VGA1 – Vitellogenin-A1, Aedes aegypti

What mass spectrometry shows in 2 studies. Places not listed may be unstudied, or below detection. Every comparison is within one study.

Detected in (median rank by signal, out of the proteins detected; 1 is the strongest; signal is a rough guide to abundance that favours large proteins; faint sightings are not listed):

- embryo (Aedes aegypti with Wolbachia pipientis) — rank 2 of 1000 (1 study)
- midgut — rank 1000 of 2900 (1 study)

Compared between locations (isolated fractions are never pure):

- early embryo vs testis, in Aedes aegypti: 2300x higher (n=3)